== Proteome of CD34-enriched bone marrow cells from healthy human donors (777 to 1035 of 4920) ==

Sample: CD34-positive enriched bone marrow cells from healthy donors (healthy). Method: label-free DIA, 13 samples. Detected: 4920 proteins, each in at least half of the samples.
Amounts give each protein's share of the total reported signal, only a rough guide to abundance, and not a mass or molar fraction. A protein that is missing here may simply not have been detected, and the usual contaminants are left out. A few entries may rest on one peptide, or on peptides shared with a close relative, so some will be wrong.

rank	symbol	accession	protein name	amount (ppm)
777	FH	P07954	Fumarate hydratase, mitochondrial	160
778	SNU13	P55769	NHP2-like protein 1	160
779	RAB10	P61026	Ras-related protein Rab-10	160
780	RABL3	Q5HYI8	Rab-like protein 3	150
781	EFHD2	Q96C19	EF-hand domain-containing protein D2	150
782	DSC2	Q02487	Desmocollin-2	150
783	MCM5	P33992	DNA replication licensing factor MCM5	150
784	TPD52L2	O43399	Tumor protein D54	150
785	VPS29	Q9UBQ0	Vacuolar protein sorting-associated protein 29	150
786	CREG1	O75629	Protein CREG1	150
787	SNX3	O60493	Sorting nexin-3	150
788	SRRT	Q9BXP5	Serrate RNA effector molecule homolog	150
789	VTA1	Q9NP79	Vacuolar protein sorting-associated protein VTA1 homolog	150
790	SUPT16H	Q9Y5B9	FACT complex subunit SPT16	150
791	GNAI2	P04899	Guanine nucleotide-binding protein G(i) subunit alpha-2	150
792	CAPN1	P07384	Calpain-1 catalytic subunit	150
793	ARGLU1	Q9NWB6	Arginine and glutamate-rich protein 1	150
794	UBP1	Q9NZI7	Upstream-binding protein 1	150
795	MAPK1	P28482	Mitogen-activated protein kinase 1	150
796	UBAC2	Q8NBM4	Ubiquitin-associated domain-containing protein 2	150
797	PTGES3	Q15185	Prostaglandin E synthase 3	150
798	GTF2A1	P52655	Transcription initiation factor IIA subunit 1	150
799	SCCPDH	Q8NBX0	Saccharopine dehydrogenase-like oxidoreductase	150
800	RBM39	Q14498	RNA-binding protein 39	150
801	AIF1	P55008	Allograft inflammatory factor 1	150
802	STT3B	Q8TCJ2	Dolichyl-diphosphooligosaccharide--protein glycosyltransferase subunit STT3B	150
803	ANXA4	P09525	Annexin A4	150
804	ERP44	Q9BS26	Endoplasmic reticulum resident protein 44	150
805	NUP93	Q8N1F7	Nuclear pore complex protein Nup93	150
806	CD74	P04233	HLA class II histocompatibility antigen gamma chain	150
807	XPO6	Q96QU8	Exportin-6	150
808	RTN3	O95197	Reticulon-3	150
809	NLN	Q9BYT8	Neurolysin, mitochondrial	150
810	NDC80	O14777	Kinetochore protein NDC80 homolog	150
811	TXNDC12	O95881	Thioredoxin domain-containing protein 12	150
812	SEPTIN2	Q15019	Septin-2	150
813	HMGB3	O15347	High mobility group protein B3	150
814	PCMT1	P22061	Protein-L-isoaspartate(D-aspartate) O-methyltransferase	150
815	ANP32E	Q9BTT0	Acidic leucine-rich nuclear phosphoprotein 32 family member E	150
816	THRAP3	Q9Y2W1	Thyroid hormone receptor-associated protein 3	150
817	MBP	P02686	Myelin basic protein	150
818	ACAT1	P24752	Acetyl-CoA acetyltransferase, mitochondrial	150
819	ASF1B	Q9NVP2	Histone chaperone ASF1B	150
820	CISD2	Q8N5K1	CDGSH iron-sulfur domain-containing protein 2	150
821	ISYNA1	Q9NPH2	Inositol-3-phosphate synthase 1	150
822	AK3	Q9UIJ7	GTP:AMP phosphotransferase AK3, mitochondrial	150
823	CLNS1A	P54105	Methylosome subunit pICln	150
824	DDX3X	O00571	ATP-dependent RNA helicase DDX3X	150
825	PSAP	P07602	Prosaposin	150
826	MT-ATP8	P03928	ATP synthase F(0) complex subunit 8	150
827	ALDH2	P05091	Aldehyde dehydrogenase, mitochondrial	150
828	RPS17	P08708	Small ribosomal subunit protein eS17	150
829	SNRNP200	O75643	U5 small nuclear ribonucleoprotein 200 kDa helicase	150
830	PYCARD	Q9ULZ3	Apoptosis-associated speck-like protein containing a CARD	140
831	CLC	Q05315	Galectin-10	140
832	TOP2A	P11388	DNA topoisomerase 2-alpha	140
833	ATP2A2	P16615	Sarcoplasmic/endoplasmic reticulum calcium ATPase 2	140
834	PAXX	Q9BUH6	Protein PAXX	140
835	SLC25A3	Q00325	Solute carrier family 25 member 3	140
836	PAFAH1B3	Q15102	Platelet-activating factor acetylhydrolase IB subunit alpha1	140
837	LSM2	Q9Y333	U6 snRNA-associated Sm-like protein LSm2	140
838	KDM5C	P41229	Lysine-specific demethylase 5C	140
839	LANCL1	O43813	Glutathione S-transferase LANCL1	140
840	YWHAH	Q04917	14-3-3 protein eta	140
841	FARSB	Q9NSD9	Phenylalanine--tRNA ligase beta subunit	140
842	DHRS4	Q9BTZ2	Dehydrogenase/reductase SDR family member 4	140
843	AHNAK	Q09666	Neuroblast differentiation-associated protein AHNAK	140
844	PGM2	Q96G03	Phosphopentomutase	140
845	PSMD6	Q15008	26S proteasome non-ATPase regulatory subunit 6	140
846	ARCN1	P48444	Coatomer subunit delta	140
847	SRSF9	Q13242	Serine/arginine-rich splicing factor 9	140
848	PTPA	Q15257	Serine/threonine-protein phosphatase 2A activator	140
849	FEN1	P39748	Flap endonuclease 1	140
850	CD99	P14209	CD99 antigen	140
851	CCAR2	Q8N163	Cell cycle and apoptosis regulator protein 2	140
852	HSPB1	P04792	Heat shock protein beta-1	140
853	MTA2	O94776	Metastasis-associated protein MTA2	140
854	STT3A	P46977	Dolichyl-diphosphooligosaccharide--protein glycosyltransferase subunit STT3A	140
855	GNG10	P50151	Guanine nucleotide-binding protein G(I)/G(S)/G(O) subunit gamma-10	140
856	EPX	P11678	Eosinophil peroxidase	140
857	DNAJB11	Q9UBS4	DnaJ homolog subfamily B member 11	140
858	TBCB	Q99426	Tubulin-folding cofactor B	140
859	AHSA1	O95433	Activator of 90 kDa heat shock protein ATPase homolog 1	140
860	FDPS	P14324	Farnesyl pyrophosphate synthase	140
861	C4A	P0C0L4	Complement C4-A	140
862	CDK1	P06493	Cyclin-dependent kinase 1	140
863	U2SURP	O15042	U2 snRNP-associated SURP motif-containing protein	140
864	UBTF	P17480	Nucleolar transcription factor 1	140
865	IDH3A	P50213	Isocitrate dehydrogenase [NAD] subunit alpha, mitochondrial	140
866	ATP6V1A	P38606	V-type proton ATPase catalytic subunit A	140
867	CAST	P20810	Calpastatin	140
868	PRDX4	Q13162	Peroxiredoxin-4	140
869	DLST	P36957	Dihydrolipoyllysine-residue succinyltransferase component of 2-oxoglutarate dehydrogenase complex, mitochondrial	140
870	SLC25A24	Q6NUK1	Mitochondrial adenyl nucleotide antiporter SLC25A24	140
871	SSRP1	Q08945	FACT complex subunit SSRP1	140
872	DNAJC9	Q8WXX5	DnaJ homolog subfamily C member 9	140
873	RTN4	Q9NQC3	Reticulon-4	140
874	EIF1B	O60739	Eukaryotic translation initiation factor 1b	140
875	CTSC	P53634	Dipeptidyl peptidase 1	140
876	EIF3D	O15371	Eukaryotic translation initiation factor 3 subunit D	140
877	HSD17B10	Q99714	3-hydroxyacyl-CoA dehydrogenase type-2	140
878	VPS4A	Q9UN37	Vacuolar protein sorting-associated protein 4A	140
879	GART	P22102	Trifunctional purine biosynthetic protein adenosine-3	140
880	IL18R1	Q13478	Interleukin-18 receptor 1	140
881	LMNA	P02545	Prelamin-A/C	140
882	PML	P29590	Protein PML	140
883	COPE	O14579	Coatomer subunit epsilon	140
884	EPHA7	Q15375	Ephrin type-A receptor 7	140
885	ESYT1	Q9BSJ8	Extended synaptotagmin-1	130
886	ZNF207	O43670	BUB3-interacting and GLEBS motif-containing protein ZNF207	130
887	ME2	P23368	NAD-dependent malic enzyme, mitochondrial	130
888	LYPLA1	O75608	Acyl-protein thioesterase 1	130
889	SEC61B	P60468	Protein transport protein Sec61 subunit beta	130
890	PGRMC2	O15173	Membrane-associated progesterone receptor component 2	130
891	ABCE1	P61221	ATP-binding cassette sub-family E member 1	130
892	EIF2S2	P20042	Eukaryotic translation initiation factor 2 subunit 2	130
893	THBS1	P07996	Thrombospondin-1	130
894	UBE2V2	Q15819	Ubiquitin-conjugating enzyme E2 variant 2	130
895	GLOD4	Q9HC38	Glyoxalase domain-containing protein 4	130
896	RB1CC1	Q8TDY2	RB1-inducible coiled-coil protein 1	130
897	AIMP1	Q12904	Aminoacyl tRNA synthase complex-interacting multifunctional protein 1	130
898	GLUD1	P00367	Glutamate dehydrogenase 1, mitochondrial	130
899	ALDH5A1	P51649	Succinate-semialdehyde dehydrogenase, mitochondrial	130
900	ENSA	O43768	Alpha-endosulfine	130
901	COPA	P53621	Coatomer subunit alpha	130
902	CAPZB	P47756	F-actin-capping protein subunit beta	130
903	RAB1A	P62820	Ras-related protein Rab-1A	130
904	AIFM1	O95831	Apoptosis-inducing factor 1, mitochondrial	130
905	ALDH9A1	P49189	4-trimethylaminobutyraldehyde dehydrogenase	130
906	SPCS2	Q15005	Signal peptidase complex subunit 2	130
907	NACA4P	Q9BZK3	Putative nascent polypeptide-associated complex subunit alpha-like protein	130
908	GORASP2	Q9H8Y8	Golgi reassembly-stacking protein 2	130
909	RPA1	P27694	Replication protein A 70 kDa DNA-binding subunit	130
910	UBE2K	P61086	Ubiquitin-conjugating enzyme E2 K	130
911	PRRC1	Q96M27	Protein PRRC1	130
912	IQGAP1	P46940	Ras GTPase-activating-like protein IQGAP1	130
913	JPT1	Q9UK76	Jupiter microtubule associated homolog 1	130
914	PLD4	Q96BZ4	5'-3' exonuclease PLD4	130
915	TMED10	P49755	Transmembrane emp24 domain-containing protein 10	130
916	SEPTIN11	Q9NVA2	Septin-11	130
917	GCA	P28676	Grancalcin	130
918	UFM1	P61960	Ubiquitin-fold modifier 1	130
919	INPP5B	P32019	Type II inositol 1,4,5-trisphosphate 5-phosphatase	130
920	MYDGF	Q969H8	Myeloid-derived growth factor	130
921	NOP56	O00567	Nucleolar protein 56	130
922	GET3	O43681	ATPase GET3	130
923	PSPC1	Q8WXF1	Paraspeckle component 1	130
924	NEDD8-MDP1	E9PL57	Protein NEDD8-MDP1	130
925	SLIRP	Q9GZT3	SRA stem-loop-interacting RNA-binding protein, mitochondrial	130
926	AZU1	P20160	Azurocidin	130
927	MOGS	Q13724	Mannosyl-oligosaccharide glucosidase	130
928	NAGK	Q9UJ70	N-acetyl-D-glucosamine kinase	130
929	MYH14	Q7Z406	Myosin-14	130
930	SYNGR2	O43760	Synaptogyrin-2	130
931	RNASEH2A	O75792	Ribonuclease H2 subunit A	130
932	IDI1	Q13907	Isopentenyl-diphosphate Delta-isomerase 1	130
933	RAD23A	P54725	UV excision repair protein RAD23 homolog A	130
934	ATP2A3	Q93084	Sarcoplasmic/endoplasmic reticulum calcium ATPase 3	130
935	GPX4	P36969	Phospholipid hydroperoxide glutathione peroxidase GPX4	130
936	PSMD7	P51665	26S proteasome non-ATPase regulatory subunit 7	130
937	NARS1	O43776	Asparagine--tRNA ligase, cytoplasmic	130
938	ACTR2	P61160	Actin-related protein 2	130
939	HYOU1	Q9Y4L1	Hypoxia up-regulated protein 1	130
940	METAP2	P50579	Methionine aminopeptidase 2	130
941	PGM1	P36871	Phosphoglucomutase-1	130
942	C11orf98	E9PRG8	Uncharacterized protein C11orf98	130
943	TXNDC17	Q9BRA2	Thioredoxin domain-containing protein 17	130
944	AARS1	P49588	Alanine--tRNA ligase, cytoplasmic	120
945	MPST	P25325	3-mercaptopyruvate sulfurtransferase	120
946	CCDC12	Q8WUD4	Coiled-coil domain-containing protein 12	120
947	HM13	Q8TCT9	Signal peptide peptidase	120
948	GRHPR	Q9UBQ7	Glyoxylate reductase/hydroxypyruvate reductase	120
949	BRI3BP	Q8WY22	BRI3-binding protein	120
950	UGP2	Q16851	UTP--glucose-1-phosphate uridylyltransferase	120
951	PTPRC	P08575	Receptor-type tyrosine-protein phosphatase C	120
952	ATP1B3	P54709	Sodium/potassium-transporting ATPase subunit beta-3	120
953	TFRC	P02786	Transferrin receptor protein 1	120
954	H2AC20	Q16777	Histone H2A type 2-C	120
955	EIF3L	Q9Y262	Eukaryotic translation initiation factor 3 subunit L	120
956	HPCAL1	P37235	Hippocalcin-like protein 1	120
957	SRSF11	Q05519	Serine/arginine-rich splicing factor 11	120
958	DPY30	Q9C005	Protein dpy-30 homolog	120
959	SPTBN1	Q01082	Spectrin beta chain, non-erythrocytic 1	120
960	CPVL	Q9H3G5	Probable serine carboxypeptidase CPVL	120
961	API5	Q9BZZ5	Apoptosis inhibitor 5	120
962	HSPH1	Q92598	Heat shock protein 105 kDa	120
963	HK1	P19367	Hexokinase-1	120
964	PSMC5	P62195	26S proteasome regulatory subunit 8	120
965	TMEM43	Q9BTV4	Transmembrane protein 43	120
966	GNG2	P59768	Guanine nucleotide-binding protein G(I)/G(S)/G(O) subunit gamma-2	120
967	AP1B1	Q10567	AP-1 complex subunit beta-1	120
968	PSMB8	P28062	Proteasome subunit beta type-8	120
969	PRIM1	P49642	DNA primase small subunit	120
970	RBM4B	Q9BQ04	RNA-binding protein 4B	120
971	VAT1	Q99536	Synaptic vesicle membrane protein VAT-1 homolog	120
972	ATP6V1G1	O75348	V-type proton ATPase subunit G 1	120
973	RPLP1	P05386	Large ribosomal subunit protein P1	120
974	DLD	P09622	Dihydrolipoyl dehydrogenase, mitochondrial	120
975	RTRAF	Q9Y224	RNA transcription, translation and transport factor protein	120
976	CEP170	Q5SW79	Centrosomal protein of 170 kDa	120
977	RPL21	P46778	Large ribosomal subunit protein eL21	120
978	LSM6	P62312	U6 snRNA-associated Sm-like protein LSm6	120
979	RALB	P11234	Ras-related protein Ral-B	120
980	SMAP2	Q8WU79	Stromal membrane-associated protein 2	120
981	OTUB1	Q96FW1	Ubiquitin thioesterase OTUB1	120
982	IPO5	O00410	Importin-5	120
983	ITPR2	Q14571	Inositol 1,4,5-trisphosphate-gated calcium channel ITPR2	120
984	APEH	P13798	Acylamino-acid-releasing enzyme	120
985	WARS1	P23381	Tryptophan--tRNA ligase, cytoplasmic	120
986	DDB1	Q16531	DNA damage-binding protein 1	120
987	TUBA4A	P68366	Tubulin alpha-4A chain	120
988	DHX15	O43143	ATP-dependent RNA helicase DHX15	120
989	RBM14	Q96PK6	RNA-binding protein 14	120
990	BSG	P35613	Basigin	120
991	CHMP4A	Q9BY43	Charged multivesicular body protein 4a	120
992	STAT5A	P42229	Signal transducer and activator of transcription 5A	120
993	PDCD10	Q9BUL8	Programmed cell death protein 10	120
994	DDX39B	Q13838	Spliceosome RNA helicase DDX39B	120
995	CD44	P16070	CD44 antigen	120
996	CAD	P27708	Multifunctional protein CAD	120
997	PDHB	P11177	Pyruvate dehydrogenase E1 component subunit beta, mitochondrial	120
998	YARS1	P54577	Tyrosine--tRNA ligase, cytoplasmic	120
999	RARS1	P54136	Arginine--tRNA ligase, cytoplasmic	120
1000	BASP1	P80723	Brain acid soluble protein 1	120
1001	NEDD4L	Q96PU5	E3 ubiquitin-protein ligase NEDD4-like	120
1002	PUF60	Q9UHX1	Poly(U)-binding-splicing factor PUF60	120
1003	ERAP1	Q9NZ08	Endoplasmic reticulum aminopeptidase 1	120
1004	CAPRIN1	Q14444	Caprin-1	120
1005	TBCA	O75347	Tubulin-specific chaperone A	120
1006	IST1	P53990	IST1 homolog	120
1007	ANK1	P16157	Ankyrin-1	120
1008	ARHGEF12	Q9NZN5	Rho guanine nucleotide exchange factor 12	120
1009	CSRP1	P21291	Cysteine and glycine-rich protein 1	120
1010	DDX50	Q9BQ39	ATP-dependent RNA helicase DDX50	120
1011	CREB1	P16220	Cyclic AMP-responsive element-binding protein 1	120
1012	RBM22	Q9NW64	Pre-mRNA-splicing factor RBM22	120
1013	PDCD6IP	Q8WUM4	Programmed cell death 6-interacting protein	120
1014	CPNE1	Q99829	Copine-1	120
1015	GARS1	P41250	Glycine--tRNA ligase	120
1016	TNPO1	Q92973	Transportin-1	120
1017	EIF4A3	P38919	Eukaryotic initiation factor 4A-III	120
1018	TXNRD1	Q16881	Thioredoxin reductase 1, cytoplasmic	120
1019	PAK2	Q13177	Serine/threonine-protein kinase PAK 2	120
1020	LRRFIP1	Q32MZ4	Leucine-rich repeat flightless-interacting protein 1	120
1021	F13A1	P00488	Coagulation factor XIII A chain	120
1022	UQCRB	P14927	Cytochrome b-c1 complex subunit 7	120
1023	PCNP	Q8WW12	PEST proteolytic signal-containing nuclear protein	120
1024	RNPEP	Q9H4A4	Aminopeptidase B	120
1025	IGHG1	P01857	Immunoglobulin heavy constant gamma 1	110
1026	RAB8A	P61006	Ras-related protein Rab-8A	110
1027	PPIH	O43447	Peptidyl-prolyl cis-trans isomerase H	110
1028	CYBB	P04839	NADPH oxidase 2	110
1029	PFKL	P17858	ATP-dependent 6-phosphofructokinase, liver type	110
1030	EIF2B5	Q13144	Translation initiation factor eIF2B subunit epsilon	110
1031	ITGAM	P11215	Integrin alpha-M	110
1032	JPT2	Q9H910	Jupiter microtubule associated homolog 2	110
1033	PMVK	Q15126	Phosphomevalonate kinase	110
1034	FKBP2	P26885	Peptidyl-prolyl cis-trans isomerase FKBP2	110
1035	PFAS	O15067	Phosphoribosylformylglycinamidine synthase	110